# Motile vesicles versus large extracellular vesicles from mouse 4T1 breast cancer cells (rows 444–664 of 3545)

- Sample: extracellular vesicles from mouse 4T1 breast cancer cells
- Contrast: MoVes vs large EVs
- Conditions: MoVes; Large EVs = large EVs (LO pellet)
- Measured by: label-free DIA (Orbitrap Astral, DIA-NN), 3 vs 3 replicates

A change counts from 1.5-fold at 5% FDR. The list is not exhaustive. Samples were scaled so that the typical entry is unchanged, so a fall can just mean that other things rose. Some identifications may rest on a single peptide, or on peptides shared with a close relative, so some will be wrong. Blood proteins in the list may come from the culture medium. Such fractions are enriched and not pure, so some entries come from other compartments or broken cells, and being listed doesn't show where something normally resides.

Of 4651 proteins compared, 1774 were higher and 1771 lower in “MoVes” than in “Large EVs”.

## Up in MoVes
- Pla2g15, Lysosomal phospholipase A and acyltransferase — 13x, q=2e-08
- Gfm1, Elongation factor G, mitochondrial — 13x, q=4e-08
- Tefm, Transcription elongation factor, mitochondrial — 13x, q=3e-07
- Erfe, Erythroferrone — 13x, q=4e-06
- Arsa, Arylsulfatase A — 13x, q=1e-06
- Ctsl, Procathepsin L — 13x, q=1e-08
- Mrs2, Magnesium transporter MRS2 homolog, mitochondrial — 13x, q=3e-06
- Mrpl30, Large ribosomal subunit protein uL30m — 13x, q=0.0002
- Mug1, Murinoglobulin-1 — 13x, q=1e-06
- Epdr1, Mammalian ependymin-related protein 1 — 13x, q=3e-08
- Dhodh, Dihydroorotate dehydrogenase (quinone), mitochondrial — 13x, q=2e-08
- Atpsckmt, ATP synthase subunit C lysine N-methyltransferase — 13x, q=9e-05
- Eogt, EGF domain-specific O-linked N-acetylglucosamine transferase — 13x, q=9e-07
- Cox18, Cytochrome c oxidase assembly protein COX18, mitochondrial — 13x, q=1e-05
- Mpzl2, Myelin protein zero-like protein 2 — 13x, q=3e-08
- Hexa, Beta-hexosaminidase subunit alpha — 13x, q=8e-07
- Rxylt1, Ribitol-5-phosphate xylosyltransferase 1 — 13x, q=0.0001
- Fut11, GDP-fucose protein O-fucosyltransferase 4 — 13x, q=1e-06
- Mrps17, Small ribosomal subunit protein uS17m — 13x, q=6e-08
- Mrpl18, Large ribosomal subunit protein uL18m — 13x, q=3e-08
- Ndufa2, NADH dehydrogenase [ubiquinone] 1 alpha subcomplex subunit 2 — 13x, q=9e-08
- Hs2st1, Heparan sulfate 2-O-sulfotransferase 1 — 13x, q=1e-07
- Nme4, Nucleoside diphosphate kinase, mitochondrial — 13x, q=5e-06
- Mrps6, Small ribosomal subunit protein bS6m — 13x, q=6e-08
- Pmpca, Mitochondrial-processing peptidase subunit alpha — 13x, q=2e-08
- Pdss2, All trans-polyprenyl-diphosphate synthase PDSS2 — 13x, q=0.0007
- Mrpl2, Large ribosomal subunit protein uL2m — 13x, q=1e-07
- Hibch, 3-hydroxyisobutyryl-CoA hydrolase, mitochondrial — 13x, q=2e-07
- Pitrm1, Presequence protease, mitochondrial — 13x, q=1e-08
- Nln, Neurolysin, mitochondrial — 13x, q=9e-09
- Mrps18b, Small ribosomal subunit protein mS40 — 13x, q=1e-06
- Bcs1l, Mitochondrial chaperone BCS1 — 13x, q=6e-08
- Manea, Glycoprotein endo-alpha-1,2-mannosidase — 13x, q=0.002
- Mpzl3, Myelin protein zero-like protein 3 — 13x, q=1e-07
- B3galt4, Beta-1,3-galactosyltransferase 4 — 13x, q=3e-05
- Oxct1, Succinyl-CoA:3-ketoacid coenzyme A transferase 1, mitochondrial — 13x, q=2e-08
- Mrpl12, Large ribosomal subunit protein bL12m — 12x, q=2e-08
- Acadvl, Very long-chain specific acyl-CoA dehydrogenase, mitochondrial — 12x, q=3e-08
- Mmut, Methylmalonyl-CoA mutase, mitochondrial — 12x, q=1e-07
- Col12a1, Collagen alpha-1(XII) chain — 12x, q=5e-06
- Ndufa6, NADH dehydrogenase [ubiquinone] 1 alpha subcomplex subunit 6 — 12x, q=4e-07
- Pofut2, GDP-fucose protein O-fucosyltransferase 2 — 12x, q=3e-08
- Mterf4, Transcription termination factor 4, mitochondrial — 12x, q=0.0001
- Card9, Caspase recruitment domain-containing protein 9 — 12x, q=2e-07
- Gxylt1, Glucoside xylosyltransferase 1 — 12x, q=3e-05
- Uqcrc1, Cytochrome b-c1 complex subunit 1, mitochondrial — 12x, q=8e-09
- Ostm1, Osteopetrosis-associated transmembrane protein 1 — 12x, q=9e-06
- Cnpy3, Protein canopy homolog 3 — 12x, q=2e-07
- Naxe, NAD(P)H-hydrate epimerase — 12x, q=4e-08
- Galnt10, Polypeptide N-acetylgalactosaminyltransferase 10 — 12x, q=1e-06
- Vsig10, V-set and immunoglobulin domain-containing protein 10 — 12x, q=7e-08
- Scara3, Scavenger receptor class A member 3 — 12x, q=4e-05
- Ptpmt1, Phosphatidylglycerophosphatase and protein-tyrosine phosphatase 1 — 12x, q=2e-07
- Mrpl37, Large ribosomal subunit protein mL37 — 12x, q=1e-07
- Pdia6, Protein disulfide-isomerase A6 — 12x, q=1e-08
- Dnajc10, DnaJ homolog subfamily C member 10 — 12x, q=1e-08
- Csf1, Macrophage colony-stimulating factor 1 — 12x, q=4e-06
- Rnaset2a, Ribonuclease T2-A — 12x, q=2e-06
- Aco2, Aconitate hydratase, mitochondrial — 12x, q=8e-09
- Mrpl27, Large ribosomal subunit protein bL27m — 12x, q=8e-07
- Slc25a33, Solute carrier family 25 member 33 — 12x, q=1e-07
- Crnkl1, Crooked neck-like protein 1 — 12x, q=0.0005
- Iba57, Iron-sulfur cluster assembly factor IBA57, mitochondrial — 12x, q=8e-06
- Mrpl34, Large ribosomal subunit protein bL34m — 12x, q=0.0004
- Jmjd8, JmjC domain-containing protein 8 — 12x, q=5e-06
- Letm1, Mitochondrial proton/calcium exchanger protein — 12x, q=2e-08
- Slc25a38, Mitochondrial glycine transporter — 12x, q=0.001
- Mrps23, Small ribosomal subunit protein mS23 — 12x, q=2e-08
- Hexb, Beta-hexosaminidase subunit beta — 11x, q=1e-08
- Cars2, Probable cysteine--tRNA ligase, mitochondrial — 11x, q=7e-07
- Lamb1, Laminin subunit beta-1 — 11x, q=9e-09
- Mrpl14, Large ribosomal subunit protein uL14m — 11x, q=1e-05
- Polg, DNA polymerase subunit gamma-1 — 11x, q=0.0001
- Ccn1, CCN family member 1 — 11x, q=1e-06
- Me3, NADP-dependent malic enzyme, mitochondrial — 11x, q=1e-06
- Pkp1, Plakophilin-1 — 11x, q=0.001
- Csf1r, Macrophage colony-stimulating factor 1 receptor — 11x, q=2e-05
- Mrps5, Small ribosomal subunit protein uS5m — 11x, q=4e-08
- Ccn2, CCN family member 2 — 11x, q=1e-06
- Mrps12, Small ribosomal subunit protein uS12m — 11x, q=9e-07
- Aldh1a1, Aldehyde dehydrogenase 1A1 — 11x, q=2e-06
- Creg1, Protein CREG1 — 11x, q=1e-05
- Atpaf1, ATP synthase mitochondrial F1 complex assembly factor 1 — 11x, q=1e-05
- Acad9, Complex I assembly factor ACAD9, mitochondrial — 11x, q=2e-08
- Hadha, Trifunctional enzyme subunit alpha, mitochondrial — 11x, q=6e-08
- Man1a1, Mannosyl-oligosaccharide 1,2-alpha-mannosidase IA — 11x, q=2e-07
- Tlr3, Toll-like receptor 3 — 11x, q=5e-08
- Hbegf, Proheparin-binding EGF-like growth factor — 11x, q=1e-05
- Kgd4, Alpha-ketoglutarate dehydrogenase component 4 — 11x, q=3e-05
- Pde2a, cGMP-dependent 3',5'-cyclic phosphodiesterase — 11x, q=9e-07
- Kdelr3, ER lumen protein-retaining receptor 3 — 11x, q=0.0002
- Dnajc19, Mitochondrial import inner membrane translocase subunit TIM14 — 11x, q=1e-07
- Ids, Iduronate 2-sulfatase — 11x, q=0.0001
- Grpel2, GrpE protein homolog 2, mitochondrial — 11x, q=2e-05
- Hibadh, 3-hydroxyisobutyrate dehydrogenase, mitochondrial — 11x, q=2e-08
- Lrpap1, Alpha-2-macroglobulin receptor-associated protein — 11x, q=8e-08
- Tagln, Transgelin — 11x, q=0.02
- Timp1, Metalloproteinase inhibitor 1 — 11x, q=3e-06
- Poglut3, Protein O-glucosyltransferase 3 — 11x, q=2e-07
- Tmbim6, Bax inhibitor 1 — 11x, q=2e-05
- Mthfd2l, Bifunctional methylenetetrahydrofolate dehydrogenase/cyclohydrolase 2, mitochondrial — 11x, q=3e-05
- Fkbp7, Peptidyl-prolyl cis-trans isomerase FKBP7 — 11x, q=4e-05
- Rnf13, E3 ubiquitin-protein ligase RNF13 — 11x, q=6e-08
- Wfdc2, WAP four-disulfide core domain protein 2 — 11x, q=5e-07
- Crtap, Cartilage-associated protein — 11x, q=5e-07
- Trub2, Pseudouridylate synthase TRUB2, mitochondrial — 11x, q=0.0001
- Chchd2, Coiled-coil-helix-coiled-coil-helix domain-containing protein 2 — 11x, q=2e-05
- Vdac2, Non-selective voltage-gated ion channel VDAC2 — 11x, q=3e-08
- B4galt4, Beta-1,4-galactosyltransferase 4 — 11x, q=3e-05
- Mt-Cyb, Cytochrome b — 11x, q=6e-08

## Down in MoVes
- Ampd3, AMP deaminase 3 — 11x, q=0.0002
- Nars1, Asparagine--tRNA ligase, cytoplasmic — 11x, q=3e-08
- Psmd11, 26S proteasome non-ATPase regulatory subunit 11 — 11x, q=4e-08
- H1-2, Histone H1.2 — 10x, q=2e-08
- Hcfc1, Host cell factor 1 — 10x, q=4e-05
- Psmd7, 26S proteasome non-ATPase regulatory subunit 7 — 10x, q=5e-07
- Usp9x, Ubiquitin carboxyl-terminal hydrolase 9X — 10x, q=6e-06
- Gcn1, Stalled ribosome sensor GCN1 — 10x, q=1e-06
- Fam98a, Protein FAM98A — 10x, q=9e-05
- H2ax, Histone H2AX — 10x, q=3e-06
- Cpsf6, Cleavage and polyadenylation specificity factor subunit 6 — 10x, q=8e-06
- Map1b, Microtubule-associated protein 1B — 10x, q=0.0002
- Eif3k, Eukaryotic translation initiation factor 3 subunit K — 10x, q=6e-08
- Abce1, ATP-binding cassette sub-family E member 1 — 10x, q=4e-07
- Eif3e, Eukaryotic translation initiation factor 3 subunit E — 10x, q=3e-06
- Cnnm2, Metal transporter CNNM2 — 10x, q=0.0002
- Ablim1, Actin-binding LIM protein 1 — 10x, q=0.0002
- Snrpa1, U2 small nuclear ribonucleoprotein A' — 10x, q=7e-07
- Eif3a, Eukaryotic translation initiation factor 3 subunit A — 10x, q=9e-07
- Prpf19, Pre-mRNA-processing factor 19 — 10x, q=9e-08
- Srsf7, Serine/arginine-rich splicing factor 7 — 10x, q=9e-07
- Psmd12, 26S proteasome non-ATPase regulatory subunit 12 — 10x, q=1e-07
- Hmgb2, High mobility group protein B2 — 10x, q=4e-06
- Atg5, Autophagy protein 5 — 10x, q=0.0002
- Sars1, Serine--tRNA ligase, cytoplasmic — 10x, q=2e-07
- Lmna, Prelamin-A/C — 10x, q=1e-07
- Psmd2, 26S proteasome non-ATPase regulatory subunit 2 — 10x, q=1e-07
- Mthfd1, C-1-tetrahydrofolate synthase, cytoplasmic — 10x, q=2e-07
- Mettl26, Methyltransferase-like 26 — 9.9x, q=5e-05
- Ddi2, Protein DDI1 homolog 2 — 9.9x, q=4e-05
- Mvp, Major vault protein — 9.9x, q=2e-07
- Plcg2, 1-phosphatidylinositol 4,5-bisphosphate phosphodiesterase gamma-2 — 9.8x, q=1e-07
- Copg1, Coatomer subunit gamma-1 — 9.8x, q=3e-05
- Fn1, Fibronectin — 9.8x, q=1e-08
- Rps21, Small ribosomal subunit protein eS21 — 9.8x, q=3e-05
- Hpcal1, Hippocalcin-like protein 1 — 9.8x, q=8e-06
- Eif3l, Eukaryotic translation initiation factor 3 subunit L — 9.8x, q=5e-08
- Igf2bp2, Insulin-like growth factor 2 mRNA-binding protein 2 — 9.8x, q=0.0002
- Nampt, Nicotinamide phosphoribosyltransferase — 9.7x, q=2e-06
- Eif3m, Eukaryotic translation initiation factor 3 subunit M — 9.7x, q=8e-06
- Tubgcp3, Gamma-tubulin complex component 3 — 9.7x, q=6e-05
- Umps, Uridine 5'-monophosphate synthase — 9.7x, q=5e-07
- Anxa7, Annexin A7 — 9.6x, q=1e-08
- Srp68, Signal recognition particle subunit SRP68 — 9.6x, q=0.001
- Dctn3, Dynactin subunit 3 — 9.6x, q=4e-05
- Ugdh, UDP-glucose 6-dehydrogenase — 9.6x, q=7e-07
- Gca, Grancalcin — 9.5x, q=7e-05
- Ube3a, Ubiquitin-protein ligase E3A — 9.5x, q=0.002
- Anxa11, Annexin A11 — 9.5x, q=2e-08
- Eif2s3x, Eukaryotic translation initiation factor 2 subunit 3, X-linked — 9.5x, q=2e-07
- Anp32b, Acidic leucine-rich nuclear phosphoprotein 32 family member B — 9.5x, q=4e-07
- Pcbp1, Poly(rC)-binding protein 1 — 9.4x, q=2e-07
- Galk1, Galactokinase — 9.4x, q=6e-08
- Uba2, SUMO-activating enzyme subunit 2 — 9.4x, q=0.005
- Ssb, Lupus La protein homolog — 9.4x, q=2e-06
- Tkt, Transketolase — 9.3x, q=5e-08
- Psme1, Proteasome activator complex subunit 1 — 9.3x, q=6e-08
- Ilf2, Interleukin enhancer-binding factor 2 — 9.3x, q=2e-06
- Gmps, GMP synthase [glutamine-hydrolyzing] — 9.3x, q=4e-05
- Wipi1, WD repeat domain phosphoinositide-interacting protein 1 — 9.3x, q=6e-05
- Gbf1, Golgi-specific brefeldin A-resistance guanine nucleotide exchange factor 1 — 9.3x, q=0.0001
- Prmt1, Protein arginine N-methyltransferase 1 — 9.2x, q=5e-08
- Prune1, Exopolyphosphatase PRUNE1 — 9.2x, q=2e-05
- S100a10, Protein S100-A10 — 9.2x, q=8e-08
- Irgm1, Immunity-related GTPase family M protein 1 — 9.2x, q=4e-06
- Sf3a1, Splicing factor 3A subunit 1 — 9.1x, q=0.004
- Comt, Catechol O-methyltransferase — 9.1x, q=0.0006
- Mtx1, Metaxin-1 — 9.1x, q=7e-06
- Esyt1, Extended synaptotagmin-1 — 9.1x, q=2e-06
- Sbds, Ribosome maturation protein SBDS — 9.1x, q=4e-05
- Arcn1, Coatomer subunit delta — 9x, q=2e-05
- Set, Protein SET — 9x, q=9e-06
- Nudt21, Cleavage and polyadenylation specificity factor subunit 5 — 9x, q=2e-07
- Psmd1, 26S proteasome non-ATPase regulatory subunit 1 — 9x, q=7e-07
- Eml4, Echinoderm microtubule-associated protein-like 4 — 9x, q=3e-05
- Pfas, Phosphoribosylformylglycinamidine synthase — 8.9x, q=2e-07
- Exoc4, Exocyst complex component 4 — 8.9x, q=6e-07
- Armc1, Armadillo repeat-containing protein 1 — 8.9x, q=0.0002
- Anxa6, Annexin A6 — 8.9x, q=9e-09
- Dynlrb1, Dynein light chain roadblock-type 1 — 8.8x, q=1e-05
- Mms19, MMS19 nucleotide excision repair protein homolog — 8.8x, q=0.009
- Flot1, Flotillin-1 — 8.8x, q=3e-07
- Tkfc, Triokinase/FMN cyclase — 8.8x, q=1e-06
- Eef1d, Elongation factor 1-delta — 8.8x, q=3e-08
- Dnmbp, Dynamin-binding protein — 8.8x, q=3e-06
- Fxr1, RNA-binding protein FXR1 — 8.7x, q=0.006
- Bub3, Mitotic checkpoint protein BUB3 — 8.7x, q=5e-06
- Uckl1, Uridine-cytidine kinase-like 1 — 8.7x, q=0.008
- Rigi, Antiviral innate immune response receptor RIG-I — 8.7x, q=0.0002
- Hnrnpab, Heterogeneous nuclear ribonucleoprotein A/B — 8.7x, q=4e-06
- Alpl, Alkaline phosphatase, tissue-nonspecific isozyme — 8.6x, q=2e-07
- Ncl, Nucleolin — 8.6x, q=3e-08
- Commd7, COMM domain-containing protein 7 — 8.5x, q=0.0001
- Wars1, Tryptophan--tRNA ligase, cytoplasmic — 8.5x, q=0.0001
- Hnrnpc, Heterogeneous nuclear ribonucleoproteins C1/C2 — 8.5x, q=9e-06
- Atxn2, Ataxin-2 — 8.5x, q=0.0005
- Rcc2, Protein RCC2 — 8.4x, q=7e-07
- Pygb, Glycogen phosphorylase, brain form — 8.4x, q=1e-06
- Psmg2, Proteasome assembly chaperone 2 — 8.4x, q=0.0002
- Lnpk, Endoplasmic reticulum junction formation protein lunapark — 8.4x, q=3e-05
- Sec13, Protein SEC13 homolog — 8.4x, q=1e-05
- Tcerg1, Transcription elongation regulator 1 — 8.3x, q=2e-05
- Pdxdc1, Pyridoxal-dependent decarboxylase domain-containing protein 1 — 8.3x, q=4e-06
- Snrpb, Small nuclear ribonucleoprotein-associated protein B — 8.3x, q=0.0003
- Cul4b, Cullin-4B — 8.3x, q=3e-06
- Hnrnpm, Heterogeneous nuclear ribonucleoprotein M — 8.3x, q=2e-06
- Snrpd2, Small nuclear ribonucleoprotein Sm D2 — 8.2x, q=2e-05
- Cdc23, Cell division cycle protein 23 homolog — 8.2x, q=0.0007
- Smc2, Structural maintenance of chromosomes protein 2 — 8.2x, q=3e-06
- Smc4, Structural maintenance of chromosomes protein 4 — 8.2x, q=3e-05
- Sf3b2, Splicing factor 3B subunit 2 — 8.2x, q=5e-06